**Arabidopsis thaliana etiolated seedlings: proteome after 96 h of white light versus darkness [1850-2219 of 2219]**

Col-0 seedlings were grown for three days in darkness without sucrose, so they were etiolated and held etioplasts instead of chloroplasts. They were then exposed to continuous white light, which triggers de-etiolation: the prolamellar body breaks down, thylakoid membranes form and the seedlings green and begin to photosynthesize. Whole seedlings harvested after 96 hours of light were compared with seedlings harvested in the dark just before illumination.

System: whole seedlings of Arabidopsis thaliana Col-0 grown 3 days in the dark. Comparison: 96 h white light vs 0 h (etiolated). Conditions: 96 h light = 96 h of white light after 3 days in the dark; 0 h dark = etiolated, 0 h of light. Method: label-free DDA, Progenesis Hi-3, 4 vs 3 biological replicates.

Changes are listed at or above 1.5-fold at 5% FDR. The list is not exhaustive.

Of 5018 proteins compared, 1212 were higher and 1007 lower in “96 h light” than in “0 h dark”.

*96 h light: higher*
- DAPF, Diaminopimelate epimerase, chloroplastic | 2.1×, q=0.0003
- SCL30A, Serine/arginine-rich SC35-like splicing factor SCL30A | 2.1×, q=0.01
- At1g29530, At1g29530 | 2.1×, q=0.004
- At5g24060, Pentatricopeptide repeat (PPR) superfamily protein | 2.1×, q=0.03
- DAAT, D-amino-acid transaminase, chloroplastic | 2.1×, q=0.04
- AT2G04039.1 | 2.1×, q=0.03
- G6PD6, Glucose-6-phosphate 1-dehydrogenase 6, cytoplasmic | 2.1×, q=0.04
- At3g18240, Small ribosomal subunit protein mS35 mitochondrial conserved domain-containing protein | 2.1×, q=0.03
- PGIC, Glucose-6-phosphate isomerase, cytosolic | 2.1×, q=0.002
- At1g06550, 3-hydroxyisobutyryl-CoA hydrolase-like protein 5 | 2.1×, q=0.04
- MSI2, WD-40 repeat-containing protein MSI2 | 2.1×, q=0.01
- FAP3, Fatty-acid-binding protein 3, chloroplastic | 2.1×, q=0.0002
- PAT, Bifunctional aspartate aminotransferase and glutamate/aspartate-prephenate aminotransferase | 2.1×, q=0.04
- PYRE-F/At1g12775, Uridine 5'-monophosphate synthase | 2.1×, q=0.03
- LPA1, Protein LOW PSII ACCUMULATION 1, chloroplastic | 2.1×, q=0.004
- GSTU20, Glutathione S-transferase U20 | 2.1×, q=0.001
- DHAD, Dihydroxy-acid dehydratase, chloroplastic | 2.1×, q=9e-05
- GGT1, Glutathione hydrolase 1 | 2.1×, q=0.05
- At2g44920, Thylakoid lumenal 15 kDa protein 1, chloroplastic | 2.1×, q=0.0003
- AT4G00860.1 | 2.1×, q=0.0004
- At2g37020, Translin family protein | 2.1×, q=0.03
- MLP329, MLP-like protein 329 | 2.1×, q=0.005
- JAL35, Jacalin-related lectin 35 | 2.1×, q=0.0004
- RPS6B/RPS6A, Small ribosomal subunit protein eS6y | 2.1×, q=0.0001
- AT2G37970.1 | 2.1×, q=0.002
- RPP1B, Large ribosomal subunit protein P1z | 2.1×, q=0.002
- PNSL5, Photosynthetic NDH subunit of lumenal location 5, chloroplastic | 2.1×, q=0.0002
- ESM1, GDSL esterase/lipase ESM1 | 2×, q=4e-05
- At1g66430, Probable fructokinase-6, chloroplastic | 2×, q=0.0003
- MSRB2, Peptide methionine sulfoxide reductase B2, chloroplastic | 2×, q=0.0006
- NAP1;1, Nucleosome assembly protein 1;1 | 2×, q=0.0004
- At1g30820, CTP synthase | 2×, q=0.04
- LRX5, Leucine-rich repeat extensin-like protein 5 | 2×, q=0.005
- AT5G17710.1 | 2×, q=0.001
- CLPP3, ATP-dependent Clp protease proteolytic subunit 3, chloroplastic | 2×, q=0.01
- AL7/AL6, PHD finger protein ALFIN-LIKE 7 | 2×, q=0.002
- AT3G11450.1 | 2×, q=0.004
- At3g15220, non-specific serine/threonine protein kinase | 2×, q=0.001
- PKP1, Plastidial pyruvate kinase 1, chloroplastic | 2×, q=5e-05
- LTD, Protein LHCP TRANSLOCATION DEFECT | 2×, q=0.0001
- EDD1, Glycine--tRNA ligase, chloroplastic/mitochondrial 2 | 2×, q=0.002
- PUR2, Phosphoribosylamine--glycine ligase, chloroplastic | 2×, q=0.001
- RPS14B, Small ribosomal subunit protein uS11y | 2×, q=0.05
- NDPK2, Nucleoside diphosphate kinase II, chloroplastic | 2×, q=0.005
- At1g11820, Glucan endo-1,3-beta-glucosidase 1 | 2×, q=0.01
- MSR4, Peptide methionine sulfoxide reductase A4, chloroplastic | 2×, q=0.0008
- PREP2, Presequence protease 2, chloroplastic/mitochondrial | 2×, q=0.02
- At5g15610, Uncharacterized protein At5g15610 | 2×, q=0.005
- RPL13B/RPL13C, Large ribosomal subunit protein eL13z | 2×, q=0.0003
- EMB1467, NADH dehydrogenase [ubiquinone] iron-sulfur protein 1, mitochondrial | 2×, q=0.001
- At2g34810, Berberine bridge enzyme-like 16 | 2×, q=0.03
- RPP1C, Large ribosomal subunit protein P1y | 2×, q=0.0008
- HISN8, Histidinol dehydrogenase, chloroplastic | 2×, q=0.002
- PDX13, Pyridoxal 5'-phosphate synthase subunit PDX1.3 | 2×, q=0.0002
- At3g04480, Diphthine--ammonia ligase | 2×, q=0.02
- AKR2A, Ankyrin repeat domain-containing protein 2A | 2×, q=0.0009
- At1g26160, 5'-deoxynucleotidase | 2×, q=0.01
- At3g22850, (thale cress) hypothetical protein | 2×, q=0.003
- At2g22230, 3-hydroxyacyl-[acyl-carrier-protein] dehydratase | 2×, q=0.002
- At5g66530, glucose-6-phosphate 1-epimerase | 2×, q=0.001
- At3g53180, Nodulin / glutamate-ammonia ligase-like protein | 2×, q=0.0005
- RIN4, RPM1-interacting protein 4 | 2×, q=0.004
- HO1, Heme oxygenase 1, chloroplastic | 2×, q=0.006
- G6PD3, Glucose-6-phosphate 1-dehydrogenase 3, chloroplastic | 2×, q=0.04
- UBC35, Ubiquitin-conjugating enzyme E2 35 | 2×, q=0.002
- SEC23D, Protein transport protein SEC23 D | 2×, q=0.03
- CLPT1, ATP-dependent Clp protease ATP-binding subunit CLPT1, chloroplastic | 2×, q=0.001
- At3g63540, Thylakoid lumenal 19 kDa protein, chloroplastic | 2×, q=0.02
- At3g08030, Uncharacterized protein At3g08030 | 2×, q=0.002
- At4g17650, (thale cress) hypothetical protein | 2×, q=0.04
- PK, Pyridoxal kinase | 1.9×, q=0.0003
- AT1G17100.1 | 1.9×, q=0.002
- RZ1C, Glycine-rich RNA-binding protein RZ1C | 1.9×, q=0.001
- FTSH12, ATP-dependent zinc metalloprotease FTSH 12, chloroplastic | 1.9×, q=0.01
- At1g31160, HINT 2 | 1.9×, q=0.0002
- At4g28780, GDSL esterase/lipase At4g28780 | 1.9×, q=0.006
- STR2, Thiosulfate/3-mercaptopyruvate sulfurtransferase 2 | 1.9×, q=0.01
- MBD10, Methyl-CpG-binding domain-containing protein 10 | 1.9×, q=0.0006
- FTIP4/FTIP3, FT-interacting protein 4 | 1.9×, q=0.005
- RPL19A, Large ribosomal subunit protein eL19x | 1.9×, q=0.002
- SPDSYN2, Spermidine synthase 2 | 1.9×, q=0.0003
- LYSA1/LYSA2, Diaminopimelate decarboxylase 1, chloroplastic | 1.9×, q=0.02
- RER4, Protein RETICULATA-RELATED 4, chloroplastic | 1.9×, q=0.003
- At1g33040, Nascent polypeptide-associated complex subunit alpha-like protein 5 | 1.9×, q=0.0008
- FDC1, Ferredoxin C 1, chloroplastic | 1.9×, q=0.002
- RNJ, Ribonuclease J | 1.9×, q=0.005
- PSRP2, Small ribosomal subunit protein cS22 | 1.9×, q=0.003
- FATA, Oleoyl-acyl carrier protein thioesterase 1, chloroplastic | 1.9×, q=0.002
- VHA-a3, V-type proton ATPase subunit a3 | 1.9×, q=0.002
- PPT1, Phosphoenolpyruvate/phosphate translocator 1, chloroplastic | 1.9×, q=0.001
- CYP73A5/CYP76C1, Trans-cinnamate 4-monooxygenase | 1.9×, q=0.02
- At1g21440, At1g21440 | 1.9×, q=0.02
- KAS1, 3-oxoacyl-[acyl-carrier-protein] synthase I, chloroplastic | 1.9×, q=0.02
- rpoB, DNA-directed RNA polymerase subunit beta | 1.9×, q=0.004
- RPS24B, Small ribosomal subunit protein eS24y | 1.9×, q=0.004
- At4g08280, Glutaredoxin-like protein | 1.9×, q=0.005
- At3g20370, TRAF-like family protein | 1.9×, q=0.04
- At1g67280, Probable lactoylglutathione lyase, chloroplastic | 1.9×, q=0.0007
- At5g42765, Uncharacterized protein | 1.9×, q=0.003
- RPS2A/RPS2B/RPS2D, Small ribosomal subunit protein uS5z | 1.9×, q=0.002
- PAP3, Probable plastid-lipid-associated protein 3, chloroplastic | 1.9×, q=0.02
- FAD7/FAD3, sn-2 acyl-lipid omega-3 desaturase (ferredoxin), chloroplastic | 1.9×, q=0.0006
- At1g80480, CobW C-terminal domain-containing protein | 1.9×, q=0.002
- SUR1, S-alkyl-thiohydroximate lyase SUR1 | 1.9×, q=0.0008
- At4g15545, Uncharacterized protein At4g15545 | 1.9×, q=0.005
- psaB, Photosystem I P700 chlorophyll a apoprotein A2 | 1.9×, q=0.03
- PFK1/PFK6, ATP-dependent 6-phosphofructokinase 1 | 1.9×, q=0.001
- At4g24830, Argininosuccinate synthase, chloroplastic | 1.9×, q=0.0003
- At5g66720, Probable protein phosphatase 2C 80 | 1.9×, q=0.002
- At5g22880/At2g28720/At2g37470/…, Histone H2B.10 | 1.9×, q=0.001
- EMB1144, Chorismate synthase, chloroplastic | 1.9×, q=0.01
- GEP, Probable glutamyl endopeptidase, chloroplastic | 1.9×, q=0.0002
- RH26, DEAD-box ATP-dependent RNA helicase 26 | 1.9×, q=0.04
- KTI4, Kunitz trypsin inhibitor 4 | 1.9×, q=0.004
- TIC40, Protein TIC 40, chloroplastic | 1.9×, q=0.002
- AT2G34510.1 | 1.9×, q=0.01
- RPL18AC, Large ribosomal subunit protein eL20x | 1.9×, q=0.04
- DAPB1/DAPB2, 4-hydroxy-tetrahydrodipicolinate reductase 1, chloroplastic | 1.9×, q=0.001
- At3g03980, NADPH-dependent aldehyde reductase-like protein, chloroplastic | 1.9×, q=0.01
- FKFBP, 6-phosphofructo-2-kinase/fructose-2,6-bisphosphatase | 1.9×, q=0.0004
- WHY3, Single-stranded DNA-binding protein WHY3, chloroplastic | 1.9×, q=0.005
- FATA2, Oleoyl-acyl carrier protein thioesterase 2, chloroplastic | 1.9×, q=0.003
- CCR4-1, Carbon catabolite repressor protein 4 homolog 1 | 1.9×, q=0.01
- At1g30910, MOSC domain-containing protein | 1.9×, q=0.03
- AER, NADPH-dependent oxidoreductase 2-alkenal reductase | 1.8×, q=0.0007
- At3g24170, Glutathione reductase, cytosolic | 1.8×, q=0.0002
- EMB3003, Dihydrolipoyllysine-residue acetyltransferase component 5 of pyruvate dehydrogenase complex, chloroplastic | 1.8×, q=0.001
- At1g23180, ARM repeat superfamily protein | 1.8×, q=0.04
- AT3G61540.1 | 1.8×, q=0.005
- HEMC, Porphobilinogen deaminase, chloroplastic | 1.8×, q=0.003
- At4g37300, (thale cress) hypothetical protein | 1.8×, q=0.001
- PAL2, Phenylalanine ammonia-lyase 2 | 1.8×, q=0.0007
- RFS5, Probable galactinol--sucrose galactosyltransferase 5 | 1.8×, q=0.0007
- DRT112, Plastocyanin major isoform, chloroplastic | 1.8×, q=0.0007
- RPL6C/RPL6B, Large ribosomal subunit protein eL6x | 1.8×, q=0.0005
- ENODL15, Early nodulin-like protein 15 | 1.8×, q=0.002
- AT4G16060.1 | 1.8×, q=0.02
- At1g51560, CREG-like beta-barrel domain-containing protein | 1.8×, q=0.004
- AATP1, ADP,ATP carrier protein 1, chloroplastic | 1.8×, q=0.01
- PPA2, Soluble inorganic pyrophosphatase 2 | 1.8×, q=0.0004
- AT3G61820.1 | 1.8×, q=0.001
- At1g52670, (thale cress) hypothetical protein | 1.8×, q=0.02
- EIF4A1/TIF4A-3, Eukaryotic initiation factor 4A-1 | 1.8×, q=0.0009
- TIF4A-2, Eukaryotic initiation factor 4A-2 | 1.8×, q=0.0009
- MAP65-1, 65-kDa microtubule-associated protein 1 | 1.8×, q=0.0007
- RPS17B, Small ribosomal subunit protein eS17y | 1.8×, q=0.002
- QCR7-1/QCR7-2, Cytochrome b-c1 complex subunit 7-1, mitochondrial | 1.8×, q=0.004
- At3g11400, Eukaryotic translation initiation factor 3 subunit like protein | 1.8×, q=0.002
- At1g21680, DPP6 N-terminal domain-like protein | 1.8×, q=0.003
- METK3, S-adenosylmethionine synthase 3 | 1.8×, q=0.002
- At5g14910, AT5g14910/F2G14_30 | 1.8×, q=0.0007
- ETFA, Electron transfer flavoprotein subunit alpha, mitochondrial | 1.8×, q=0.05
- STR4A, Rhodanese-like domain-containing protein 4A, chloroplastic | 1.8×, q=0.03
- PYL1, Abscisic acid receptor PYL1 | 1.8×, q=0.03
- RPS2C, Small ribosomal subunit protein uS5x | 1.8×, q=0.003
- ACO2, Aconitate hydratase 2, mitochondrial | 1.8×, q=0.0004
- AIG2A, Protein AIG2 A | 1.8×, q=0.007
- EMB2360, Glutathione reductase, chloroplastic | 1.8×, q=0.002
- At3g47000, Glycosyl hydrolase family protein | 1.8×, q=0.005
- At5g24690, Uncharacterized protein At5g24690 | 1.8×, q=0.002
- P67, Pentatricopeptide repeat-containing protein At4g16390, chloroplastic | 1.8×, q=0.003
- PIP, Proline iminopeptidase | 1.8×, q=0.0004
- TOM2A, Tobamovirus multiplication protein 2A | 1.8×, q=0.02
- RAD52-2, DNA repair RAD52-like protein 2, chloroplastic | 1.8×, q=0.009
- CP29A, 29 kDa ribonucleoprotein, chloroplastic | 1.8×, q=0.003
- CLPT2, ATP-dependent Clp protease ATP-binding subunit CLPT2, chloroplastic | 1.8×, q=0.0003
- ALDH11A3, NADP-dependent glyceraldehyde-3-phosphate dehydrogenase | 1.8×, q=0.0004
- ABCG36/ABCG29/ABCG40/…, ABC transporter G family member 36 | 1.8×, q=0.004
- TGD2, Protein TRIGALACTOSYLDIACYLGLYCEROL 2, chloroplastic | 1.8×, q=0.009
- SSU1, 3-isopropylmalate dehydratase small subunit 1 | 1.8×, q=0.001
- LIL3.2, Light-harvesting complex-like protein 3 isotype 2, chloroplastic | 1.8×, q=0.001
- PFP-ALPHA2, Pyrophosphate--fructose 6-phosphate 1-phosphotransferase subunit alpha 2 | 1.8×, q=0.001
- BCCP2, Biotin carboxyl carrier protein of acetyl-CoA carboxylase 2, chloroplastic | 1.7×, q=0.001
- CAD4, Cinnamyl alcohol dehydrogenase 4 | 1.7×, q=0.003
- ANN1, Annexin D1 | 1.7×, q=0.003
- IMDH2, 3-isopropylmalate dehydrogenase 2, chloroplastic | 1.7×, q=0.002
- At1g14300, Protein HGH1 homolog | 1.7×, q=0.01
- AT5G19820.1 | 1.7×, q=0.0005
- GSTU25, Glutathione S-transferase U25 | 1.7×, q=0.003
- VIP1/VIP2, Inositol hexakisphosphate and diphosphoinositol-pentakisphosphate kinase VIP1 | 1.7×, q=0.01
- CPN20, 20 kDa chaperonin, chloroplastic | 1.7×, q=0.002
- RCCR, Red chlorophyll catabolite reductase, chloroplastic | 1.7×, q=0.001
- At1g55090, Glutamine-dependent NAD(+) synthetase | 1.7×, q=0.02
- PP2AA2, Serine/threonine-protein phosphatase 2A 65 kDa regulatory subunit A beta isoform | 1.7×, q=0.01
- At5g47570, NADH dehydrogenase [ubiquinone] 1 beta subcomplex subunit 8, mitochondrial | 1.7×, q=0.002
- At3g59980, (thale cress) hypothetical protein | 1.7×, q=0.0003
- PURA, Adenylosuccinate synthetase, chloroplastic | 1.7×, q=0.01
- GSTF9, Glutathione S-transferase F9 | 1.7×, q=0.003
- At2g30695, peptidylprolyl isomerase | 1.7×, q=0.01
- SIR, Assimilatory sulfite reductase (ferredoxin), chloroplastic | 1.7×, q=0.001
- At3g25680, SLH domain protein | 1.7×, q=0.02
- At2g32170, Uncharacterized protein At2g32170 | 1.7×, q=0.05
- RRF, Ribosome-recycling factor, chloroplastic | 1.7×, q=0.003
- FTSH9/FTSH7, ATP-dependent zinc metalloprotease FTSH 9, chloroplastic | 1.7×, q=0.02
- At1g22280, Probable protein phosphatase 2C 9 | 1.7×, q=0.005
- At4g09670, Uncharacterized oxidoreductase At4g09670 | 1.7×, q=0.005
- At1g77060, Carboxyvinyl-carboxyphosphonate phosphorylmutase, chloroplastic | 1.7×, q=0.04
- TOC75-3, Protein TOC75-3, chloroplastic | 1.7×, q=0.0007
- At5g15910, NAD(P)-binding Rossmann-fold superfamily protein | 1.7×, q=0.04
- AHASS2, Acetolactate synthase small subunit 2, chloroplastic | 1.7×, q=0.003
- At1g07990, Uncharacterized protein At1g07990 | 1.7×, q=0.03
- CPN10-2, 10 kDa chaperonin 2, chloroplastic | 1.7×, q=0.003
- CWINV3, Beta-fructofuranosidase, insoluble isoenzyme CWINV3 | 1.7×, q=0.02
- At5g07030, Peptidase A1 domain-containing protein | 1.7×, q=0.005
- PAL1, Phenylalanine ammonia-lyase 1 | 1.7×, q=0.001
- BAG1, BAG family molecular chaperone regulator 1 | 1.7×, q=0.05
- PGD1, 6-phosphogluconate dehydrogenase, decarboxylating 1, chloroplastic | 1.7×, q=0.002
- OMT1, Flavone 3'-O-methyltransferase 1 | 1.7×, q=0.002
- BOU, Mitochondrial carnitine/acylcarnitine carrier-like protein | 1.7×, q=0.002
- AT4G30720.1 | 1.7×, q=0.01
- At3g26560, Probable pre-mRNA-splicing factor ATP-dependent RNA helicase DEAH5 | 1.7×, q=0.007
- At4g05090, Putative 3'(2'),5'-bisphosphate nucleotidase, mitochondrial | 1.7×, q=0.03
- LEA14, Probable desiccation-related protein LEA14 | 1.7×, q=0.006
- PKP2, Plastidial pyruvate kinase 2 | 1.7×, q=0.0009
- PDS, 15-cis-phytoene desaturase, chloroplastic/chromoplastic | 1.7×, q=0.008
- SDH, Sorbitol dehydrogenase | 1.7×, q=0.005
- TS1/TS2, Threonine synthase 1, chloroplastic | 1.7×, q=0.001
- TIC100, Protein TIC 100 | 1.7×, q=0.01
- JAL22, Jacalin-related lectin 22 | 1.7×, q=0.001
- At1g24610, (thale cress) hypothetical protein | 1.7×, q=0.01
- ACR12, ACT domain-containing protein ACR12 | 1.7×, q=0.001
- AT1G04530.1 | 1.7×, q=0.003
- AT1G48860.1 | 1.7×, q=0.002
- ALATS, Alanine--tRNA ligase | 1.7×, q=0.02
- SYT1, Synaptotagmin-1 | 1.7×, q=0.006
- NUP1, Nuclear pore complex protein NUP1 | 1.7×, q=0.007
- At2g10940, At2g10940/F15K19.1 | 1.7×, q=0.002
- HISN4, Imidazole glycerol phosphate synthase hisHF, chloroplastic | 1.6×, q=0.03
- PUR7, Phosphoribosylaminoimidazole-succinocarboxamide synthase, chloroplastic | 1.6×, q=0.008
- At1g70730, Probable phosphoglucomutase, cytoplasmic 2 | 1.6×, q=0.004
- At4g09040, Uncharacterized protein AT4g09040 | 1.6×, q=0.003
- OASA1/OASA2, Cysteine synthase 1 | 1.6×, q=0.001
- AT5G38530.1 | 1.6×, q=0.003
- GSTU19, Glutathione S-transferase U19 | 1.6×, q=0.002
- TET3, Tetraspanin-3 | 1.6×, q=0.03
- SWEETIE, Protein SWEETIE | 1.6×, q=0.02
- MDAR1, Monodehydroascorbate reductase 1, peroxisomal | 1.6×, q=0.001
- RPS10B, Small ribosomal subunit protein eS10y | 1.6×, q=0.01
- PTAC12, Protein PLASTID TRANSCRIPTIONALLY ACTIVE 12, chloroplastic | 1.6×, q=0.003
- At5g25070, Neurofilament light protein | 1.6×, q=0.03
- NIT1, Nitrilase 1 | 1.6×, q=0.0006
- GRXS12, Monothiol glutaredoxin-S12, chloroplastic | 1.6×, q=0.02
- SKD1, Protein SUPPRESSOR OF K(+) TRANSPORT GROWTH DEFECT 1 | 1.6×, q=0.001
- PAT1, Protein PAT1 homolog | 1.6×, q=0.005
- At2g03640, At2g03640 | 1.6×, q=0.01
- DABB1, Stress-response A/B barrel domain-containing protein DABB1 | 1.6×, q=0.02
- PURA1, Transcription factor Pur-alpha 1 | 1.6×, q=0.002
- CCH, Copper transport protein CCH | 1.6×, q=0.0008
- LTPG6, Non-specific lipid transfer protein GPI-anchored 6 | 1.6×, q=0.006
- At1g21065, Uncharacterized protein At1g21065 | 1.6×, q=0.008
- CPX1, Coproporphyrinogen-III oxidase 1, chloroplastic | 1.6×, q=0.04
- ENODL14, Early nodulin-like protein 14 | 1.6×, q=0.005
- RPL4D, Large ribosomal subunit protein uL4y | 1.6×, q=0.002
- OBGL, GTP-binding protein OBGC, chloroplastic | 1.6×, q=0.01
- RPL6A, Large ribosomal subunit protein eL6z | 1.6×, q=0.006
- AT1G25260.1 | 1.6×, q=0.009
- At2g43630, Nucleusenvelope protein | 1.6×, q=0.005
- TTM3, Triphosphate tunnel metalloenzyme 3 | 1.6×, q=0.03
- At5g19140, (thale cress) hypothetical protein | 1.6×, q=0.0009
- RDL5/RDL4, Probable cysteine protease RDL5 | 1.6×, q=0.03
- AT3G50590.1 | 1.6×, q=0.01
- MOS4, Pre-mRNA-splicing factor SPF27 homolog | 1.6×, q=0.003
- VSR4/VSR3, Vacuolar-sorting receptor 4 | 1.6×, q=0.006
- PP2AA3, Serine/threonine-protein phosphatase 2A 65 kDa regulatory subunit A gamma isoform | 1.6×, q=0.01
- E1 ALPHA, Pyruvate dehydrogenase E1 component subunit alpha-1, mitochondrial | 1.6×, q=0.006
- JAL33, Jacalin-related lectin 33 | 1.6×, q=0.001
- Mge2, GrpE protein homolog 2, mitochondrial | 1.6×, q=0.03
- OVA6, Proline--tRNA ligase, chloroplastic/mitochondrial | 1.6×, q=0.009
- MSRB3, Peptide methionine sulfoxide reductase B3 | 1.6×, q=0.009
- PME16, Probable pectinesterase/pectinesterase inhibitor 16 | 1.6×, q=0.003
- At3g49470, Nascent polypeptide-associated complex subunit alpha-like protein 2 | 1.6×, q=0.002
- TRN1, Transportin-1 | 1.6×, q=0.001
- RFC3, Protein REGULATOR OF FATTY ACID COMPOSITION 3, chloroplastic | 1.6×, q=0.03
- At4g23680, Bet v I/Major latex protein domain-containing protein | 1.6×, q=0.004
- PIP2-6, Probable aquaporin PIP2-6 | 1.5×, q=0.01
- ACLA-3, ATP-citrate synthase alpha chain protein 3 | 1.5×, q=0.05
- DBP, Remorin | 1.5×, q=0.005
- KPNB1, Importin subunit beta-1 | 1.5×, q=0.001
- At4g31140, Glucan endo-1,3-beta-glucosidase 5 | 1.5×, q=0.003
- NAGK, Acetylglutamate kinase, chloroplastic | 1.5×, q=0.009
- ENODL13, Early nodulin-like protein 13 | 1.5×, q=0.009
- At1g11930, Pyridoxal phosphate homeostasis protein | 1.5×, q=0.01
- At3g51140, DnaJ (DUF3353) | 1.5×, q=0.006
- AHASS1, Acetolactate synthase small subunit 1, chloroplastic | 1.5×, q=0.007
- At4g21580, Enoyl reductase (ER) domain-containing protein | 1.5×, q=0.006
- At1g10510, Emb2004 | 1.5×, q=0.03
- CUL1/At1g43140/CUL2, Cullin-1 | 1.5×, q=0.02
- AT2G26740.1 | 1.5×, q=0.005

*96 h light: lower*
- FLA13, Fasciclin-like arabinogalactan protein 13 | 1.6×, q=0.05
- PIP2-2, Aquaporin PIP2-2 | 1.6×, q=0.01
- At1g36730, Probable eukaryotic translation initiation factor 5-1 | 1.6×, q=0.001
- MIC60, MICOS complex subunit MIC60, mitochondrial | 1.6×, q=0.03
- OST1B, Dolichyl-diphosphooligosaccharide--protein glycosyltransferase subunit 1B | 1.6×, q=0.01
- AGAL3, Alpha-galactosidase 3 | 1.6×, q=0.007
- UGD3, UDP-glucose 6-dehydrogenase 3 | 1.6×, q=0.0009
- GSTU5, Glutathione S-transferase U5 | 1.6×, q=0.03
- TUBB4, Tubulin beta-4 chain | 1.6×, q=0.03
- UVR8, Ultraviolet-B receptor UVR8 | 1.6×, q=0.01
- At3g22845, Transmembrane emp24 domain-containing protein p24beta3 | 1.6×, q=0.03
- At1g07210, Small ribosomal subunit protein bS18c | 1.6×, q=0.01
- At2g01190, AT2G01190 protein | 1.6×, q=0.02
- AGP31, Non-classical arabinogalactan protein 31 | 1.6×, q=0.006
- PAB1, Proteasome subunit alpha type-2-A | 1.6×, q=0.002
- VLN3, Villin-3 | 1.6×, q=0.002
- SBP3, Selenium-binding protein 3 | 1.6×, q=0.004
- At4g01897, At4g01897 | 1.6×, q=0.05
- IVD, Isovaleryl-CoA dehydrogenase, mitochondrial | 1.6×, q=0.002
- PLDALPHA1/PLDALPHA2, Phospholipase D alpha 1 | 1.6×, q=0.001
- CYP83B1, Cytochrome P450 83B1 | 1.6×, q=0.05
- At2g36580, Pyruvate kinase | 1.6×, q=0.002
- PPDK, Pyruvate, phosphate dikinase 1, chloroplastic | 1.6×, q=0.004
- At4g18030, Probable methyltransferase PMT14 | 1.6×, q=0.01
- GRXC2, Glutaredoxin-C2 | 1.6×, q=0.005
- RGP2, UDP-arabinopyranose mutase 2 | 1.6×, q=0.008
- RH6, DEAD-box ATP-dependent RNA helicase 6 | 1.6×, q=0.005
- NIFU4, NifU-like protein 4, mitochondrial | 1.6×, q=0.04
- PAB4/PAB3/PAB5, Polyadenylate-binding protein 4 | 1.6×, q=0.03
- PDIL2-1, Protein disulfide-isomerase like 2-1 | 1.6×, q=0.01
- CDC48D, Cell division control protein 48 homolog D | 1.6×, q=0.01
- RABD2A, Ras-related protein RABD2a | 1.6×, q=0.002
- CIB22, NADH dehydrogenase [ubiquinone] 1 beta subcomplex subunit 9 | 1.6×, q=0.002
- At3g11880, AT3g11880/F26K24_17 | 1.6×, q=0.01
- At2g31390/At1g06030, Probable fructokinase-1 | 1.6×, q=0.006
- PDL2, Pterin-4-alpha-carbinolamine dehydratase 2, mitochondrial | 1.6×, q=0.03
- At3g15020, Malate dehydrogenase 2, mitochondrial | 1.5×, q=0.003
- CDC48E, Cell division control protein 48 homolog E | 1.5×, q=0.004
- ERDJ3B, DnaJ protein ERDJ3B | 1.5×, q=0.007
- At4g27585, Band 7 domain-containing protein | 1.5×, q=0.01
- AT1G03220.1 | 1.5×, q=0.0008
- RABC1, Ras-related protein RABC1 | 1.5×, q=0.04
- At1g19130, RmlC-like jelly roll fold protein | 1.5×, q=0.04
- BPA1, Binding partner of ACD11 1 | 1.5×, q=0.02
- At3g04710, (thale cress) hypothetical protein | 1.5×, q=0.02
- CAT1, Catalase-1 | 1.5×, q=0.01
- At4g37550, Acetamidase/Formamidase family protein | 1.5×, q=0.02
- RABA2C, Ras-related protein RABA2c | 1.5×, q=0.002
- At1g28660, GDSL esterase/lipase At1g28660 | 1.5×, q=0.02
- At5g43830, DUF3700 domain-containing protein | 1.5×, q=0.001
- PUX1, Plant UBX domain-containing protein 1 | 1.5×, q=0.02
- BXL4, Beta-D-xylosidase 4 | 1.5×, q=0.003
- BFRUCT3, Acid beta-fructofuranosidase 3, vacuolar | 1.5×, q=0.0005
- ERD7, Protein EARLY-RESPONSIVE TO DEHYDRATION 7, chloroplastic | 1.5×, q=0.01
- PUX5, Plant UBX domain-containing protein 5 | 1.5×, q=0.01
- CML13, Probable calcium-binding protein CML13 | 1.5×, q=0.01
- VDAC1, Mitochondrial outer membrane protein porin 1 | 1.5×, q=0.02
- AT3G61990.1 | 1.5×, q=0.03
- VDAC3, Mitochondrial outer membrane protein porin 3 | 1.5×, q=0.001
- At2g32520, Alpha/beta-Hydrolases superfamily protein | 1.5×, q=0.002
- COX5B-1, Cytochrome c oxidase subunit 5b-1, mitochondrial | 1.5×, q=0.02
- SDH1-1, Succinate dehydrogenase [ubiquinone] flavoprotein subunit 1, mitochondrial | 1.5×, q=0.004
- ACX3, Acyl-coenzyme A oxidase 3, peroxisomal | 1.5×, q=0.007
- TUBB6, Tubulin beta-6 chain | 1.5×, q=0.03
- AT3G44100.1 | 1.5×, q=0.002
- CKS1, Cyclin-dependent kinases regulatory subunit 1 | 1.5×, q=0.01
- TSN2, Ribonuclease TUDOR 2 | 1.5×, q=0.002
- LEC, Lectin-like protein LEC | 1.5×, q=0.003
- AGO1, Protein argonaute 1 | 1.5×, q=0.05
- CLB, Calcium-dependent lipid-binding protein | 1.5×, q=0.02
- IMPA1, Importin subunit alpha-1 | 1.5×, q=0.002
- COX5B-2, Cytochrome c oxidase subunit 5b-2, mitochondrial | 1.5×, q=0.01
- ACLB-2, ATP-citrate synthase beta chain protein 2 | 1.5×, q=0.002
- UGP1, UTP--glucose-1-phosphate uridylyltransferase 1 | 1.5×, q=0.001
- PER12, Peroxidase 12 | 1.5×, q=0.004
- CAD5, Cinnamyl alcohol dehydrogenase 5 | 1.5×, q=0.004
- At4g27270, Probable NAD(P)H dehydrogenase (quinone) FQR1-like 1 | 1.5×, q=0.02
- NDB2/NDB4/NDB3, External alternative NAD(P)H-ubiquinone oxidoreductase B2, mitochondrial | 1.5×, q=0.04
- RPN7, 26S proteasome non-ATPase regulatory subunit 6 homolog | 1.5×, q=0.03
- At1g20760, Uncharacterized protein At1g20760 | 1.5×, q=0.01
- CCT5, T-complex protein 1 subunit epsilon | 1.5×, q=0.005
- RABG3E, Ras-related protein RABG3e | 1.5×, q=0.003